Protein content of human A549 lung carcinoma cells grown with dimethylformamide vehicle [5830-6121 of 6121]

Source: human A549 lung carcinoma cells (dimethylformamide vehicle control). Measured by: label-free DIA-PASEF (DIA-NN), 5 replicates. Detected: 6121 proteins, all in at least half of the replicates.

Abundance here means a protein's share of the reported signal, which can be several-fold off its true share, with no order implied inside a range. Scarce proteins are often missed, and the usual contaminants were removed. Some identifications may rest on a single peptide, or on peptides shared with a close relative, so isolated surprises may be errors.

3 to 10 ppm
• ACAD8
• ACYP2
• ADCK5
• ADH6
• ALG14
• ALKBH4
• AMDHD1
• ANKEF1
• ANKRD10
• ANKRD13A
• APC
• APOE
• ARHGEF10L
• ARHGEF17
• ARMC7
• ATF2
• ATF7IP
• ATG101
• ATP11A
• ATP8B2
• BAAT
• BAP1
• BBC3
• BBS4
• BEND3
• BMAL1
• BRF2
• BTBD2
• C11orf68
• C19orf47
• CCDC134
• CDC37L1
• CDCA5
• CDCA8
• CEACAM6
• CENPI
• CENPM
• CEP170B
• CEP350
• CINP
• CLK3
• CNNM3
• CRMP1
• CRY1
• CYB561D2
• CYLD
• CYTH2
• DENND4B
• DFFB
• DKK3
• DNA2
• DNAJC16
• DYNC2LI1
• EEF1AKMT2
• ENOSF1
• ENTPD6
• ESPL1
• EXOG
• EYA4
• FAM168A
• FAM169A
• FAT1
• FBXO33
• FBXO36
• FRMD3
• GGA3
• GLIPR2
• GLUD2
• GMEB2
• GPATCH2L
• GPRASP2
• GTPBP6
• GUF1
• HECA
• HELZ2
• HINT3
• HMG20B
• HYLS1
• ICE1
• IGFBP4
• INPP1
• INPP5F
• INPP5K
• IPMK
• IRAK1
• IRAK4
• ITFG1
• ITGB1BP1
• JADE1
• JUND
• KANK1
• KAT2A
• KCTD17
• KDM3A
• KIF16B
• KLHDC2
• KLHL8
• LCMT2
• LMBRD1
• MAFG
• MANBAL
• MAPK12
• MARF1
• MBD4
• MED20
• MED6
• MEST
• MFSD5
• MGAT4B
• MGMT
• MIER1
• MIGA1
• MMADHC
• MORC4
• MRPL32
• MRPL42
• MRTFA
• MYH2
• NADK
• NFKBIE
• NFXL1
• NHEJ1
• NHS
• NMES1
• NR2C1
• OBSL1
• OCC1
• OSBPL7
• OSTM1
• PADI3
• PANK2
• PDCD7
• PDE3A
• PDPK1
• PEAK1
• PGPEP1
• PHC3
• PIBF1
• PIKFYVE
• PLCD4
• PLCXD3
• PLEKHO2
• POLR1E
• POLR2F
• PPIP5K1
• PPP1R11
• PRKCE
• QSOX1
• RAB3IP
• RAB8B
• RABGAP1L
• RASA2
• RBFA
• RBM4B
• RFNG
• RIT1
• RMDN2
• RNASET2
• RPAP2
• RPS6KA5
• RRAS2
• RSBN1L
• RUFY2
• SAC3D1
• SAMD9
• SETD1B
• SETD6
• SGSH
• SH3D19
• SH3PXD2A
• SLC2A6
• SLC35A4
• SLC7A11
• SMARCD3
• STEAP1
• STEAP3
• STX2
• TADA2B
• TAX1BP1
• TBC1D2B
• TBCK
• TBL1X
• TENT2
• TFDP1
• THBD
• TM4SF1
• TMEM138
• TMEM51
• TMEM62
• TNRC6C
• TRIM13
• TRIM14
• TRIM3
• TSC1
• TUBGCP5
• TXNDC11
• UBAC1
• UBE2J2
• UBN1
• UNC119
• UNK
• USP54
• UVRAG
• VIL1
• VTI1A
• WDR59
• YTHDF1
• ZBTB3
• ZC3H12A
• ZNF330
• ZNF511
• ZWINT

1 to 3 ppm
• ACP6
• ACTR5
• APAF1
• ARHGAP32
• ARMH3
• ASF1B
• BRD7
• C6orf120
• CACTIN
• CASP10
• CCNDBP1
• CDKN1A
• CDKN1B
• COMMD10
• COPS9
• CTH
• CUL9
• CYP1B1
• DNAJC30
• DUSP4
• E2F3
• E2F4
• GMEB1
• GNG10
• GPSM1
• HECW1
• HERPUD2
• HJURP
• HOMER3
• ID1
• IFT46
• KDM5B
• KIAA0586
• KLHDC7A
• KPTN
• LENG9
• LIN37
• LRP5
• LRP8
• MAP7D3
• MT-ND5
• NINJ1
• NRG1
• OMA1
• PARD6B
• PLAU
• PLCL2
• PPM1H
• RBMX2
• RFLNB
• RGN
• RICTOR
• RPUSD2
• RTEL1
• SENP6
• SHARPIN
• SHROOM1
• SLC25A17
• SNX21
• SPPL2B
• ST7
• STRIP2
• SUMO3
• SUOX
• SUPT20H
• TOGARAM1
• TRAF3IP1
• TRIM9
• TRIML2
• TSPAN4
• VMP1
• WDR20
• ZFYVE27
• ZGPAT
• ZNF451

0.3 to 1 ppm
• ANKRD11
• ATP6V0C
• ORMDL3
• STARD3
• TECPR1